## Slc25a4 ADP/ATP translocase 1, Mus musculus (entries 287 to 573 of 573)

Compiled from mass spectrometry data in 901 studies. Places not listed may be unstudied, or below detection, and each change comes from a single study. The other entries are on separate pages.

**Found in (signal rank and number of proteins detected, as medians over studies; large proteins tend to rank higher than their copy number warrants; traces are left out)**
- activated splenocytes — rank 900 of 5000 (1 study)
- immortalized macrophages — rank 910 of 4900 (1 study)
- RAW264.7 cells (Mus musculus with Streptococcus suis) — rank 690 of 2800 (1 study)
- metaphase II oocytes — rank 530 of 1600 (1 study)
- gonadal white adipose tissue — rank 430 of 1000 (1 study)
- preosteoclasts — rank 1000 of 5600 (1 study)
- morula — rank 660 of 2400 (4 studies, 320 to 700)
- B cells — rank 1100 of 6000 (3 studies, 650 to 4600)
- distal colon — rank 1100 of 6000 (1 study)
- proximal colon — rank 1100 of 5900 (1 study)
- blood myeloid cells — rank 1100 of 6000 (1 study)
- middle cerebral artery — rank 480 of 1100 (1 study)
- preMegE bone marrow progenitors — rank 970 of 4200 (1 study)
- AML cells — rank 1100 of 5600 (1 study)
- kidney medullary cells — rank 980 of 4200 (1 study)
- spleen T cells — rank 880 of 3300 (1 study)
- splenic CD4+ T cells — rank 640 of 1700 (1 study)
- dendritic cells — rank 370 of 560 (1 study)
- oocytes and preimplantation embryos — rank 810 of 2600 (1 study)
- liver sinusoidal endothelial cells — rank 1300 of 6500 (1 study)
- saliva — rank 850 of 2700 (1 study)
- intestine — rank 1100 of 4500 (3 studies, 230 to 1300)
- cochlea — rank 600 of 1300 (1 study)
- induced regulatory T cells — rank 1000 of 3800 (1 study)
- preCFU-E bone marrow progenitors — rank 1200 of 4400 (1 study)
- Hoxb8 progenitor cells — rank 1200 of 4800 (1 study)
- type II pneumocytes — rank 710 of 1600 (1 study)
- colon epithelial cells — rank 1200 of 4700 (5 studies, 260 to 2100)
- colon epithelium (Mus musculus with Citrobacter rodentium) — rank 1400 of 6300 (1 study)
- sublingual gland — rank 1200 of 3900 (1 study)
- cerebrospinal fluid — rank 710 of 1500 (2 studies, 42 to 1400)
- bone marrow pro/pre-B cells — rank 1200 of 4200 (1 study)
- bone marrow inflammatory monocytes — rank 1600 of 6700 (1 study)
- Hoxb8-FL cells — rank 980 of 2600 (1 study)
- pre-B cells — rank 1100 of 3000 (2 studies, 700 to 1500)
- bone marrow monocytes — rank 1300 of 4100 (1 study)
- immortalized bone marrow-derived macrophages — rank 1300 of 3900 (4 studies, 610 to 2000)
- Hoxb8-derived neutrophils — rank 1300 of 3900 (1 study)
- liver — rank 1600 of 5300 (62 studies, middle half 350 to 2300)
- naive CD4+ T cells — rank 1300 of 3500 (4 studies, 64 to 2100)
- LSK hematopoietic stem and progenitor cells — rank 880 of 1500 (1 study)
- round spermatids — rank 2000 of 6100 (2 studies, 1100 to 2800)
- activated CD4+ T cells — rank 1700 of 4600 (2 studies, 1700 to 1800)
- blood basophils — rank 1600 of 3700 (1 study)
- monocytic MDSCs — rank 1200 of 1900 (1 study)
- mast cells — rank 2400 of 6600 (1 study)
- peripheral nerve — rank 1700 of 2900 (1 study)
- spermatocytes — rank 2600 of 7000 (1 study)
- abscess interface (Mus musculus with Staphylococcus aureus) — rank 1500 of 2200 (1 study)
- mammary xenograft tumor (Homo sapiens with Mus musculus) — rank 2900 of 8100 (1 study)

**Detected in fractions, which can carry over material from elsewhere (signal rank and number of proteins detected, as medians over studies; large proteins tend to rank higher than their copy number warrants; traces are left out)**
- heart, integral membranes — rank 1 of 1100 (1 study)
- heart, membranes — rank 5 of 3800 (2 studies, 1 to 9)
- hippocampus, P2 membrane fraction — rank 5 of 2900 (1 study)
- striatum, synaptic membranes — rank 5 of 2700 (2 studies, 4 to 6)
- heart, mitochondria — rank 3 of 890 (16 studies, middle half 3 to 8)
- skeletal muscle, soluble fraction — rank 6 of 3100 (1 study)
- forebrain, integral membranes — rank 5 of 1900 (1 study)
- striatum synaptosomes, synaptosomes — rank 6 of 2500 (1 study)
- kidney, integral membranes — rank 5 of 1700 (1 study)
- retina, membranes — rank 8 of 2600 (2 studies)
- cerebral cortex, synaptosomes — rank 12 of 6400 (2 studies, 12 to 13)
- heart, decellularized extracellular matrix — rank 8 of 2600 (1 study)
- skeletal muscle, mitochondria — rank 3 of 340 (3 studies, 3 to 5)
- brain, mitochondria — rank 8 of 2400 (3 studies, 1 to 14)
- skeletal muscle, integral membranes — rank 6 of 1100 (1 study)
- inferior colliculus, synaptosome-enriched P2 fraction — rank 13 of 4700 (1 study)
- hippocampus, synaptosomes — rank 12 of 3900 (6 studies, 2 to 61)
- brain, membranes — rank 13 of 3900 (3 studies, 8 to 15)
- spleen, integral membranes — rank 10 of 2200 (1 study)
- intestine, integral membranes — rank 10 of 1900 (1 study)
- brain, synaptic vesicles — rank 13 of 3100 (1 study)
- heart left ventricle, soluble fraction — rank 15 of 3800 (1 study)
- cerebellum, synaptic membranes — rank 14 of 3000 (1 study)
- synaptosomes — rank 12 of 2300 (2 studies, 10 to 15)
- prefrontal cortex, synaptic membranes — rank 15 of 3100 (1 study)
- brain and spinal cord, myelin — rank 18 of 4400 (1 study)
- Neuro-2a cells, soluble fraction — rank 10 of 1300 (1 study)
- brain, synaptosomes — rank 12 of 1800 (1 study)
- cerebral cortex, synaptoneurosomes — rank 21 of 5500 (2 studies, 14 to 28)
- striatum, synaptic mitochondria — rank 10 of 1000 (1 study)
- brown adipocytes, mitochondria — rank 18 of 3200 (1 study)
- urinary bladder, integral membranes — rank 14 of 1800 (1 study)
- cerebral cortex, synaptic membranes — rank 12 of 1100 (1 study)
- gastrocnemius muscle, soluble fraction — rank 26 of 4300 (1 study)
- lung, integral membranes — rank 19 of 2200 (1 study)
- hippocampus, autophagic vesicles — rank 18 of 1800 (1 study)
- hippocampus, plaque penumbra 1 — rank 8 of 360 (1 study)
- hippocampus, synaptic membranes — rank 23 of 2900 (1 study)
- skeletal muscle, insoluble fraction — rank 20 of 1800 (1 study)
- brain, synaptoneurosomes — rank 31 of 4300 (1 study)
- 4T1 cells, big extracellular vesicles — rank 12 of 620 (1 study)
- C2C12 cells, nucleus — rank 39 of 5800 (1 study)
- hippocampus, plaque penumbra 2 — rank 11 of 440 (1 study)
- brain, amyloid plaques — rank 13 of 610 (1 study)
- striatum, synaptosomes — rank 38 of 4300 (2 studies, 29 to 47)
- GT1-7 cells, light organelle pellet — rank 36 of 3500 (1 study)
- retina photoreceptor segments, photoreceptor segments — rank 34 of 3000 (1 study)
- cerebellar neurons, axons — rank 22 of 1100 (1 study)
- blood plasma, extracellular vesicles — rank 28 of 1500 (1 study)
- brain, mitochondrial-derived vesicles — rank 13 of 330 (1 study)
- striatum, crude synaptosomes — rank 21 of 830 (1 study)
- cerebral cortex, cytosol — rank 71 of 8200 (1 study)
- cortical neurons, axons — rank 28 of 1100 (1 study)
- skeletal muscle, myofibrillar fraction — rank 30 of 1100 (1 study)
- sciatic nerve, myelin — rank 29 of 1000 (1 study)
- embryonic fibroblasts, membranes — rank 58 of 3700 (1 study)
- kidney, extracted fraction — rank 48 of 2300 (1 study)
- hippocampus, senile plaques — rank 18 of 250 (1 study)
- frontal cortex, synaptosomes — rank 63 of 3000 (1 study)
- brain, myelin — rank 30 of 640 (5 studies, 19 to 69)
- bone marrow, membranes — rank 120 of 8500 (1 study)
- cortical neuron soma, soma — rank 100 of 5800 (1 study)
- neocortex, polysomes — rank 62 of 2000 (1 study)
- tail tendon, soluble fraction — rank 72 of 2600 (1 study)
- hippocampus, FACS-sorted mossy fiber synaptosomes — rank 71 of 2400 (1 study)
- GT1-7 cells, mitochondria — rank 96 of 3400 (1 study)
- lung, soluble fraction — rank 77 of 1900 (1 study)
- striatum, extracellular vesicles — rank 57 of 790 (1 study)
- tail tendon, high salt/SDS extract — rank 71 of 1100 (1 study)
- brain, RNA-bound proteins (XRNAX) — rank 59 of 670 (1 study)
- primary myoblasts, cytoplasm — rank 150 of 3800 (1 study)
- lung, insoluble fraction — rank 110 of 2000 (1 study)
- triceps brachii muscle, myofibrillar fraction — rank 55 of 460 (1 study)
- induced regulatory T cells, cell surface — rank 130 of 2400 (1 study)
- retina outer nuclear layer, outer nuclear layer — rank 160 of 3200 (1 study)
- kidney, mitochondria — rank 96 of 1100 (2 studies, 44 to 150)
- dental epithelium, cytoplasm — rank 80 of 790 (1 study)
- hippocampus, cytosol — rank 250 of 7800 (1 study)
- brown adipose tissue, mitochondria — rank 98 of 1100 (7 studies, 57 to 120)
- splenic dendritic cells, intracellular compartment — rank 110 of 1500 (1 study)
- embryonic stem cells, cell surface — rank 97 of 1000 (1 study)
- pancreas, soluble fraction — rank 190 of 4000 (1 study)
- brain, nucleus — rank 170 of 3100 (1 study)
- heart, amyloid fibrils — rank 56 of 310 (1 study)
- liver, cytoplasm — rank 260 of 6600 (1 study)
- cortical neuron neurites, neurites — rank 220 of 4500 (1 study)
- brain, extracellular vesicles — rank 140 of 1700 (4 studies, 75 to 270)
- neocortex, 80S ribosomes — rank 160 of 2200 (1 study)
- cortical neurons, membranes — rank 160 of 1900 (1 study)
- pancreatic cancer cells, cell surface — rank 92 of 590 (1 study)
- cerebral cortex, synaptic fraction — rank 160 of 1700 (1 study)
- skeletal muscle, cytosol — rank 160 of 1500 (1 study)
- embryonic stem cells, nucleus — rank 330 of 6700 (1 study)
- spinal cord, insoluble fraction — rank 250 of 3800 (1 study)
- testis, extracellular vesicles — rank 97 of 500 (1 study)
- B16-F10 cells, protein aggregates — rank 160 of 1400 (1 study)
- dental epithelium, nucleus — rank 210 of 2000 (1 study)
- iKras PDAC cells, OOPS organic phase — rank 260 of 2600 (1 study)
- forebrain excitatory neurons, nucleus — rank 240 of 2100 (1 study)
- brain microvessels, microvascular fragments — rank 510 of 9100 (1 study)
- splenic dendritic cells, plasma membrane — rank 200 of 1400 (1 study)
- embryonic stem cells, mitotic chromosomes — rank 310 of 3100 (1 study)
- C2C12 cells, cytoplasm — rank 460 of 6900 (1 study)
- brain, pericentric heterochromatin — rank 300 of 2800 (1 study)
- 3T3-J2 fibroblasts, culture medium — rank 190 of 1100 (1 study)
- Neuro-2a cells, insoluble fraction — rank 190 of 800 (1 study)
- embryonic stem cells, ribosome pellet — rank 180 of 730 (1 study)
- macrophages, ribosomes — rank 270 of 1400 (1 study)
- stem cells, chromatin — rank 460 of 4300 (1 study)
- brain, peptide fraction (molecular weight cut-off filtrate) — rank 190 of 680 (1 study)
- adipocytes, extracellular vesicles — rank 310 of 1800 (1 study)
- placenta, extracellular vesicles — rank 260 of 1200 (1 study)
- brain endothelial cells, extracellular vesicles — rank 580 of 4900 (1 study)
- embryonic fibroblasts, chromatin gradient fraction 2 — rank 390 of 1900 (1 study)
- gonadal white adipocytes, culture medium — rank 730 of 6900 (1 study)
- lung, nuclear extract — rank 800 of 7400 (1 study)
- kidney tubular epithelial cells, mitochondria — rank 350 of 1400 (1 study)
- embryonic fibroblasts, chromatin gradient fraction 4 — rank 430 of 1900 (1 study)
- liver, nucleus — rank 550 of 2800 (1 study)
- lung, extracellular vesicles — rank 640 of 3600 (1 study)
- dermal microvascular endothelial cells, extracellular vesicles — rank 630 of 3300 (1 study)
- embryonic stem cells, nuclear extract — rank 720 of 3800 (1 study)
- E0771 LM2 cells, plasma membrane — rank 720 of 3300 (1 study)
- pluripotent stem cells, chromatin — rank 1000 of 5600 (1 study)
- liver, membranes — rank 940 of 3500 (1 study)
- T-cell blasts, T-cell immunological synaptosomes — rank 930 of 3300 (1 study)
- embryonic stem cells, chromatin — rank 1300 of 6100 (2 studies, 510 to 2000)
- embryonic stem cells, cytosol — rank 970 of 3300 (1 study)
- kidney, nuclear extract — rank 1400 of 7200 (1 study)

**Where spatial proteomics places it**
- mitochondrion — cortical neurons, primary neurons, liver, E14TG2a cells, RAW264.7 cells

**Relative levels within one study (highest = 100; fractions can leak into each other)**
- heart mitochondria 100, kidney mitochondria 7, brown adipose tissue mitochondria 7, liver mitochondria 1
- right ventricle 100, left ventricle 67, right atrium 42, left atrium 39
- heart 100, skeletal muscle 98, cerebellum 78, telencephalon 58, down to spleen 28
- intestinal smooth muscle 100, intestinal villus 15, intestinal crypt (Paneth cell-enriched) 8
- kidney 100, lung 35, spleen 7, thymus 5
- brain nucleus 100, brain pericentric heterochromatin 65, liver nucleus 19, liver pericentric heterochromatin 12
- muscle-tendon junction 100, skeletal muscle 91, tendon 36
- brain 100, kidney 38, liver 11
- heart 100, skeletal muscle 63, brain 28, stomach 13, down to small intestine 1
- fractions of neural stem cells: whole 100, nucleus 98, cytosol 49
- retina 100, cone photoreceptors 76, rod photoreceptors 35
- fractions of 4T1 cells: blebbisomes 100, motile vesicles 97, 2800 g pellet 94, large extracellular vesicles 20, down to small extracellular vesicles 1

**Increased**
- mTOR inhibitor (2 days) vs normal E4.5 — single pre-implantation mouse embryos — 1.7x (n=5)
- mTOR inhibitor (5 days) vs normal E4.5 — single pre-implantation mouse embryos — 1.7x (n=4)
- Compound 27 Elovl1 inhibitor (7 days) vs vehicle — membrane fraction of bone marrow cells from INR leukemic mice co-cultured with bone marrow endothelial cells — 1.9x (n=3)
- leukemia with heterozygous mutant IL7R vs control pro/pre-B cells — sorted CD45-intermediate B220-intermediate IgM-negative pro- and pre-B cell precursors from bone marrow of mice — 1.5x (n=3)
- leukemia with homozygous mutant IL7R vs control pro/pre-B cells — sorted CD45-intermediate B220-intermediate IgM-negative pro- and pre-B cell precursors from bone marrow of mice — 1.6x (n=3)
- 4 weeks vs 1 week of age — brain of C57BL/6J mice — 2.7x (n=9)
- Zbed6 knockout vs wild type — C2C12 mouse myoblast cells — 2.3x
- Cstb knockout vs wild type — cerebellar synaptosomes of postnatal day 14 mice — 1.6x (n=5)
- 120 h vs 0 h — mouse embryonic stem cell-derived gastruloids — 1.8x (n=3)
- Foxn1 overexpression vs GFP control, both in hypoxia — cultured mouse keratinocytes co-cultured with dermal fibroblasts — 1.6x
- 4 weeks vs 1 week of age — kidney of C57BL/6J mice — 1.9x (n=10)
- DEN-induced tumor vs nontumor tissue of DEN-treated mice — mitochondria isolated from liver of adult C3H/HeJ mice — 3.3x (n=9)
- Apc/Smad4 intestinal cancer cachexia vs wild-type littermates, females — liver of C57BL/6N-background mice — 1.6x (n=2)
- Apc/Smad4 intestinal cancer cachexia vs wild-type littermates, males — liver of C57BL/6N-background mice — 1.4x (n=2)
- hepatocyte Tsc1 knockout with RagA GTP vs wild type — livers of adult female mice after 24 h fasting — 3.6x (n=4)
- advanced NASH (fibrotic) vs normal — liver of mice — 1.6x (n=8)
- liver-specific Lonp1 knockout vs wild type — liver of mice — 4.6x (n=3)
- Mettl9 knockout vs wild type — neural stem cells differentiated in culture from mouse E14 embryonic stem cells — 1.5x (n=3)
- IFN-γ activation vs resting — phagosomes isolated from RAW264.7 mouse macrophages — 3.9x (n=3)
- Ube2h conditional knockout (Vav1-Cre) vs wild type — sorted blood reticulocytes of mice — 1.5x (n=3)
- round spermatids vs late diplotene spermatocytes — sorted male germ cells from mouse testis — 2.3x (n=3)
- human aromatase overexpression (AROM+) vs wild type — testis of 11-month-old male mice — 1.5x (n=3)
- NHWD870 (4 mg/kg, 3 weeks) vs untreated — testis of six-week-old male C57 mice — 1.4x (n=3)

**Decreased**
- low-quality vs standard-quality feeder layer, medium at 6 h — conditioned medium of lethally irradiated mouse 3T3-J2 fibroblast feeder cells — 8.3x (n=3)
- low-quality vs standard-quality feeder layer, medium at 16 h — conditioned medium of lethally irradiated mouse 3T3-J2 fibroblast feeder cells — 2.3x (n=3)
- Cct8 knockout vs wild type, resting — naive CD4 T cells sorted from lymph nodes of mice — 1.9x (n=3)
- FOXK1 overexpression vs empty vector, both activated with CD3/CD28 for 48 h — primary CD4+ T cells from mice transduced with a Foxk1 vector vs primary CD4+ T cells from mice transduced with an empty vector — 1.9x (n=4)
- DSS colitis day 10 vs healthy — decellularized extracellular matrix of colon from mice — 3.4x (n=5)
- Usp30 knockout vs wild type, IL-2 maintained — in vitro activated cytotoxic T lymphocytes from mouse, maintained in IL-2 — 4.8x (n=4)
- Usp30 knockout vs wild type, both restimulated with anti-CD3 for 4.5 h — in vitro activated cytotoxic T lymphocytes from mouse, maintained in IL-2 — 4.2x (n=4)
- Usp30 knockout vs wild type, both restimulated with anti-CD3 for 4.5 h plus cycloheximide — in vitro activated cytotoxic T lymphocytes from mouse, maintained in IL-2 — 6x (n=4)
- 24 h of epiblast-like cell induction vs untreated — mouse embryonic stem cells (E14TG2a) differentiated towards epiblast-like cells — 1.6x (n=4)
- 48 h of epiblast-like cell induction vs untreated — mouse embryonic stem cells (E14TG2a) differentiated towards epiblast-like cells — 1.7x (n=4)
- 72 h of epiblast-like cell induction vs untreated — mouse embryonic stem cells (E14TG2a) differentiated towards epiblast-like cells — 1.5x (n=4)
- RAPIDASH eluate vs sucrose cushion pellet — ribosome-associated proteins enriched by RAPIDASH from mouse E14 embryonic stem cells vs ribosome-containing sucrose cushion pellet from mouse E14 embryonic stem cells — 1.6x (n=3)
- 8 weeks high-fat diet vs 8 weeks regular chow — epididymal visceral white adipose tissue of mice — 1.8x (n=5)
- 4 weeks high-fat diet then 4 weeks chow vs 8 weeks regular chow — epididymal visceral white adipose tissue of mice — 2.8x (n=5)
- heterozygous Chchd10 mutant knock-in vs wild type — heart tissue of mice — 4.3x (n=4)
- Mterf4 knockout vs control — Percoll-purified mitochondria from hearts of mice — 1.7x (n=4)
- Lrpprc knockout vs control — Percoll-purified mitochondria from hearts of mice — 1.6x (n=3)
- Ant1 knockout vs wild type — hearts of C57BL/6J mice — quantified only in wild type (n=3)
- Barth syndrome model vs wild type, both given solvent — heart tissue of mice — 2.1x (n=3)
- AAV wild-type Rbm20 vs PBS, in wild-type mice — hearts of mice — 1.5x (n=4)
- Rbm20-R636Q homozygous (DCM) vs wild type, both given PBS — hearts of mice — 1.3x (n=4)
- Rbm20 P635L knock-in vs wild type — NP-40 soluble fraction of left ventricles of 14-17 week old mice — 1.6x (n=6)
- Rbm20 R636Q knock-in vs wild type — NP-40 soluble fraction of left ventricles of 14-17 week old mice — 1.8x (n=6)
- Pam3CSK4 priming then transfected Kdo2-lipid A vs untreated — immortalized bone-marrow-derived macrophages from mice — 2.2x (n=3)
- Pam3CSK4 priming then transfected lipid IVa vs untreated — immortalized bone-marrow-derived macrophages from mice — 2.6x (n=3)
- unilateral ureteral obstruction vs sham operation — kidney of adult mice — 2.9x (n=5)
- late 1-cell embryos vs MII oocytes — late 1-cell embryos of B6D2F1 mice vs metaphase II oocytes of B6D2F1 mice — 1.8x (n=2)
- DEN-induced tumor vs saline-treated liver — mitochondria isolated from liver of adult C3H/HeJ mice — 3.3x (n=8)
- 4 weeks vs 1 week of age — liver of C57BL/6J mice — 4.6x (n=10)
- 4F mini-oocytes (day 21) vs in vivo fully grown oocytes — oocyte-like cells (mini-oocytes) induced in culture from mouse embryonic stem cells vs fully grown oocytes collected from ovaries of mice — 3.8x (n=3)
- monocytic MDSC vs TAM — purified monocytic myeloid-derived suppressor cells differentiated ex vivo from bone marrow of C57BL/6 mice vs ex vivo differentiated bone marrow-derived myeloid cells of C57BL/6 mice cultured in B16F0-MCSF conditioned medium — 2.9x (n=3)
- valinomycin vs vehicle — mouse NIH-3T3 fibroblasts — 2.3x (n=3)
- Pkp2 conditional knockout vs control — right ventricle of mice — 1.9x (n=5)
- smooth muscle-specific LRP1 knockout vs wild type — superior mesenteric artery of 14-week-old mice — 2.2x (n=4)
- corneal abrasion (18 h) vs basal, in Pax6+/+ mice — tears of adult male mice — 1.7x (n=5)
- Pax6+/- mutant vs Pax6+/+ control, basal tears — tears of adult male mice — 2x (n=5)
- high-fat diet vs control diet — visceral white adipose tissue of adult male C57BL/6 mice — 1.8x (n=6)

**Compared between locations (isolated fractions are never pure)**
- big EVs vs small EVs — Mus musculus 4T1 cells — 440x higher (n=3)
- MoVes vs small EVs — extracellular vesicles from mouse 4T1 breast cancer cells — 140x higher (n=3)
- MoVes vs large EVs — extracellular vesicles from mouse 4T1 breast cancer cells — 4.1x higher (n=3)
- cTECs vs mTECs — Mus musculus — 1.3x higher (n=3)
- heart vs brown adipose tissue — Mus musculus mitochondria — 15x higher (n=5)
- heart vs skeletal muscle mitochondria, fed — Mus musculus mitochondria — 1.7x lower (n=5)
- crypt region (Paneth cell-enriched) vs smooth muscle — laser-capture microdissected regions of mouse small intestine — 13x lower (n=3)
- kidney vs liver — Mus musculus mitochondria — 8.7x higher (n=5)
- kidney vs brain — Mus musculus — 2.6x lower (n=2)
- kidney vs liver, ZT4 — Mus musculus nuclear extract — 8x higher (n=3)
- kidney vs liver, ZT7 — Mus musculus nuclear extract — 6.6x higher (n=3)
- left atrium vs left ventricle — heart tissue of mice — 1.7x lower (n=3)
- liver vs heart — Mus musculus mitochondria — 110x lower (n=5)
- liver vs brain — Mus musculus — 9.1x lower (n=2)
- lung vs kidney — Mus musculus — 3.2x lower (n=3)
- lung vs liver — Mus musculus membranes — 48x higher (n=3)
- lung vs liver, ZT7 — Mus musculus nuclear extract — 5.8x higher (n=3)
- mesangial cells vs endothelial cells — Mus musculus — 1.7x higher (n=5)
- nucleus vs cytosol — mouse neural stem cells — 1.7x higher (n=4)
- outer nuclear layer vs photoreceptor segments, in control mice — Mus musculus — 5.4x lower (n=6)
- right atrium vs right ventricle — heart tissue of mice — 2.2x lower (n=3)
- epithelial cell-enriched fraction vs whole jejunum tissue — Mus musculus — 1.9x higher (n=9)
- TIS vs parental cell lysate — Mus musculus T-cell blasts — 2.4x lower (n=3)
- exosomes vs parental cell lysate — Mus musculus T-cell blasts — 6.6x lower (n=3)
- TIS vs parental cell lysate — Mus musculus T-cell blasts — 2.7x lower (n=3)
- exosomes vs parental cell lysate — Mus musculus T-cell blasts — 5.3x lower (n=3)
- telencephalon vs cerebellum — Mus musculus — 1.4x lower (n=4)
- tendon vs central muscle — soleus muscle of mice, dissected into parts — 2.5x lower (n=4)
- tendon vs muscle-tendon junction — soleus muscle of mice, dissected into parts — 2.9x lower (n=4)
- thymus vs spleen — Mus musculus — 1.6x lower (n=3)

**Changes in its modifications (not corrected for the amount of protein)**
- S149 phosphorylation (P48962): TNF vs untreated, both insulin-stimulated — mouse 3T3-L1 adipocytes differentiated in culture — 2.2x lower (n=4)
- S42 phosphorylation (P48962): insulin (100 nM, 10 min) vs no insulin, in control cells — mouse 3T3-L1 adipocytes differentiated in culture — 1.8x lower (n=6)
- S42 phosphorylation (P48962): insulin (100 nM, 10 min) vs no insulin, in MPQ-treated cells — mouse 3T3-L1 adipocytes differentiated in culture — 1.5x lower (n=4)
- S42 phosphorylation (P48962): chronic insulin vs untreated, both insulin-stimulated — mouse 3T3-L1 adipocytes differentiated in culture — 1.8x lower (n=4)
- S42 phosphorylation (P48962): dexamethasone vs untreated, both insulin-stimulated — mouse 3T3-L1 adipocytes differentiated in culture — 2.1x higher (n=4); this study has 3 more such comparisons